## CTHT_0035090, Putative heme binding protein in Chaetomium thermophilum

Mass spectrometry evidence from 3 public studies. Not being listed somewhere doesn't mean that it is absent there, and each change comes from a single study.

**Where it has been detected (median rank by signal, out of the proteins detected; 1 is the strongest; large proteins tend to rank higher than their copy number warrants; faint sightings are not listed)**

- mycelium | rank 1900 of 3700 (1 study)
- cultured cells | rank 2400 of 5000 (1 study)

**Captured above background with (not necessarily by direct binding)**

- SND3-TwinStrep/CCDC47-FLAG pull-down vs wild-type control pull-down — anti-FLAG pull-downs from Chaetomium thermophilum membranes — quantified only in SND3/CCDC47 IP (n=4)
- SND3-TwinStrep/CCDC47-FLAG pull-down vs wild-type control pull-down, both in the ribosome-pellet fraction — ribosome-pellet fraction of anti-FLAG pull-downs from Chaetomium thermophilum membranes — quantified only in SND3/CCDC47 pellet (n=4)